# Positive-ion lipid species detected in the canine cancer cell line Angus

Angus is a canine cancer cell line from a published veterinary tumour line panel. Cells grown in RPMI 1640 with 10% fetal bovine serum were washed, counted into one-million-cell pellets, extracted with methyl-tert-butyl ether and analysed by reversed-phase LC-MS in positive ion mode. The aim was to catalogue lipid composition, including polyunsaturated fatty acyl content, as a possible predictor of sensitivity to ferroptosis.

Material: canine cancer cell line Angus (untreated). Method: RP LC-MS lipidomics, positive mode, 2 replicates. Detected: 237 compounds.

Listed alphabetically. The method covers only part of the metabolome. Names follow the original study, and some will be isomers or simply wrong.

CE 16:0; CE 18:1; CE 18:2; CE 20:2; CE 20:3; CE 20:4; CE 20:5; CE 22:5; CE 22:6; Cer 18:0;O/24:0: seen in 1 of 2; Cer 18:0;O2/16:0; Cer 18:0;O2/22:0: seen in 1 of 2; Cer 18:0;O2/22:0;O2 (tentative): seen in 1 of 2; Cer 18:0;O2/24:0; Cer 18:0;O2/24:0;O2 (tentative); Cer 18:0;O2/24:1; Cer 18:0;O2/26:0: seen in 1 of 2; Cer 18:0;O3/24:0;O: seen in 1 of 2; Cer 18:1;O/22:0; Cer 18:1;O/24:0; Cer 18:1;O/24:1; Cer 18:1;O/26:1 (tentative); Cer 18:1;O2/14:0: seen in 1 of 2.
Cer 18:1;O2/15:0; Cer 18:1;O2/16:0; Cer 18:1;O2/18:0: seen in 1 of 2; Cer 18:1;O2/20:0: seen in 1 of 2; Cer 18:1;O2/22:0; Cer 18:1;O2/22:1; Cer 18:1;O2/23:0; Cer 18:1;O2/24:0; Cer 18:1;O2/24:1; Cer 18:1;O2/26:0; Cer 18:1;O2/26:1; Cer 18:2;O2/16:0; Cer 18:2;O2/22:0; Cer 18:2;O2/23:0; Cer 18:2;O2/24:0; Cer 18:2;O2/26:0: seen in 1 of 2; Cer 19:1;O2/24:0; Coenzyme Q10; DG 14:0_16:0; DG 14:0_16:1; DG 15:0_15:0: seen in 1 of 2; DG 16:0_16:0; DG 16:0_16:1.
DG 16:0_17:1; DG 16:0_18:0; DG 16:0_18:1; DG 16:0_20:4; DG 16:0_22:0: seen in 1 of 2; DG 16:0_22:1; DG 16:0_24:0: seen in 1 of 2; DG 16:0_24:1: seen in 1 of 2; DG 16:1_18:1; DG 16:1_21:0; DG 17:2_18:0; DG 18:0_18:0; DG 18:0_18:1; DG 18:0_20:2; DG 18:0_20:4; DG 18:0_22:4: seen in 1 of 2; DG 18:0_22:5: seen in 1 of 2; DG 18:1_18:1; DG 18:1_18:2; DG 18:1_19:1; DG 18:1_20:2; DG 18:1_20:4; DG 18:1_22:1: seen in 1 of 2.
DG 18:1_22:2: seen in 1 of 2; DG 18:1_22:3 (tentative): seen in 1 of 2; DG 18:1_22:4: seen in 1 of 2; DG 18:1_22:5: seen in 1 of 2; DG 18:1_22:6; DG 18:1_24:0; DG 18:1_24:1: seen in 1 of 2; Hex2Cer 18:1;O2/16:0; Hex2Cer 18:1;O2/22:0; Hex2Cer 18:1;O2/24:0; Hex2Cer 18:1;O2/24:1; Hex2Cer 18:1;O2/26:0; Hex3Cer 18:1;O2/24:0; Hex3Cer 18:1;O2/24:1; Hex3Cer 18:1;O2/26:1; HexCer 18:0;O2/16:0;O; HexCer 18:1;O2/16:0; HexCer 18:1;O2/22:0; HexCer 18:1;O2/23:0; HexCer 18:1;O2/24:0; HexCer 18:1;O2/24:0;O; HexCer 18:1;O2/26:0; HexCer 18:1;O2/26:1.
HexCer 18:1;O3/26:0;O (tentative): seen in 1 of 2; HexCer 18:2;O2/23:0; SM 32:0;O2: seen in 1 of 2; SM 32:1;O2; SM 32:2;O2: seen in 1 of 2; SM 33:0;O2: seen in 1 of 2; SM 33:1;O2; SM 34:0;O2; SM 34:1;O2; SM 34:1;O3; SM 34:2;O2; SM 35:1;O2; SM 36:0;O2: seen in 1 of 2; SM 36:1;O2; SM 36:2;O2; SM 38:1;O2; SM 40:0;O2; SM 40:1;O2; SM 41:1;O2; SM 42:1;O2; SM 42:2;O2; SM 42:3;O2; SM 44:1;O2.
SM 44:2;O2; ST 27:1;O; ST 27:2;O; TG 12:0_12:0_14:0: seen in 1 of 2; TG 12:0_12:0_16:0; TG 12:0_14:0_16:0; TG 12:0_14:0_16:1: seen in 1 of 2; TG 12:0_14:1_16:1: seen in 1 of 2; TG 13:0_14:0_16:0; TG 13:0_14:0_16:1: seen in 1 of 2; TG 14:0_14:0_16:0; TG 14:0_14:0_16:1; TG 14:0_14:1_16:1; TG 14:0_15:0_16:0; TG 14:0_15:0_18:1; TG 14:0_15:0_18:4; TG 14:0_16:0_16:0; TG 14:0_16:0_16:1; TG 14:0_16:0_18:1; TG 14:0_16:1_16:1; TG 14:0_16:1_17:1; TG 14:0_16:1_18:1; TG 14:1_15:0_16:1.
TG 14:1_15:1_16:1: seen in 1 of 2; TG 14:1_16:1_17:1: seen in 1 of 2; TG 14:1_16:1_18:1; TG 14:1_16:1_18:2: seen in 1 of 2; TG 15:0_16:0_16:0; TG 15:0_16:0_18:1; TG 15:0_16:1_18:1; TG 15:0_18:1_20:4; TG 15:0_18:1_22:5; TG 15:1_16:1_18:2: seen in 1 of 2; TG 16:0_16:0_16:0; TG 16:0_16:0_18:0; TG 16:0_16:0_18:1; TG 16:0_16:0_24:0; TG 16:0_16:1_18:1; TG 16:0_16:1_22:6; TG 16:0_17:0_18:0; TG 16:0_17:0_18:1; TG 16:0_17:1_18:1; TG 16:0_18:0_18:0; TG 16:0_18:0_18:1; TG 16:0_18:0_19:0; TG 16:0_18:0_20:0: seen in 1 of 2.
TG 16:0_18:0_21:0; TG 16:0_18:0_24:0; TG 16:0_18:1_18:1; TG 16:0_18:1_22:0; TG 16:0_18:1_22:1; TG 16:0_18:1_22:5; TG 16:0_18:1_22:6; TG 16:0_18:1_24:0; TG 16:0_18:1_24:1; TG 16:0_18:2_20:4; TG 16:0_19:0_22:0; TG 16:0_19:1_22:0; TG 16:1_16:1_17:1; TG 16:1_16:1_18:1; TG 16:1_16:1_18:2; TG 16:1_16:1_20:4; TG 16:1_16:1_20:5; TG 16:1_16:1_22:6: seen in 1 of 2; TG 16:1_17:1_18:1; TG 16:1_17:1_18:2; TG 16:1_18:1_18:1; TG 16:1_18:1_18:2; TG 16:1_18:1_18:3.
TG 16:1_18:1_20:3; TG 16:1_18:1_22:6; TG 16:1_18:1_24:1; TG 16:1_18:2_22:6: seen in 1 of 2; TG 17:0_18:0_18:1; TG 17:0_18:1_18:1; TG 17:0_18:1_20:0; TG 17:0_18:1_22:1; TG 17:0_18:1_22:6; TG 17:1_18:1_18:1; TG 17:1_18:1_18:2; TG 17:1_18:1_20:2; TG 17:1_18:1_20:3; TG 17:1_18:1_22:1; TG 17:1_18:1_22:3 (tentative); TG 18:0_18:0_18:1; TG 18:0_18:0_24:0: seen in 1 of 2; TG 18:0_18:1_18:1; TG 18:0_18:1_19:1; TG 18:0_18:1_20:3; TG 18:0_18:1_24:0; TG 18:1_18:1_18:1; TG 18:1_18:1_18:2.
TG 18:1_18:1_19:1; TG 18:1_18:1_20:1; TG 18:1_18:1_20:3; TG 18:1_18:1_22:2; TG 18:1_18:1_22:4; TG 18:1_18:1_22:5; TG 18:1_18:1_22:6; TG 18:1_18:1_24:0; TG 18:1_18:1_24:1; TG 18:1_18:2_22:6; TG 18:1_18:2_24:1; TG 18:1_19:0_22:0; TG 18:1_19:0_22:1; TG 18:1_19:1_20:2; TG 18:1_19:1_22:1 (tentative); TG 18:1_20:1_22:3: seen in 1 of 2; TG 18:1_20:1_24:0; TG 18:1_20:1_24:1; TG 18:1_20:2_24:1; TG 18:1_20:4_24:0: seen in 1 of 2; TG 18:1_21:0_22:0: seen in 1 of 2; TG 18:1_21:0_22:1; TG 18:1_21:0_22:2.
TG 18:1_22:0_22:0; TG 18:1_22:1_24:0: seen in 1 of 2; TG 18:1_22:2_24:0; TG 18:1_22:2_24:1: seen in 1 of 2; TG 18:1_24:0_24:1: seen in 1 of 2; TG 18:2_19:0_22:2: seen in 1 of 2; TG 18:2_21:0_22:2: seen in 1 of 2.

Triacylglycerols dominate the species count, spanning short saturated chains to very long and polyunsaturated ones such as TG 16:1_18:2_22:6. Besides ceramides, hexosylceramides and dihexosylceramides, trihexosylceramides were detected, as well as hydroxylated ceramide forms. Several assignments are marked as tentative and should be treated with caution.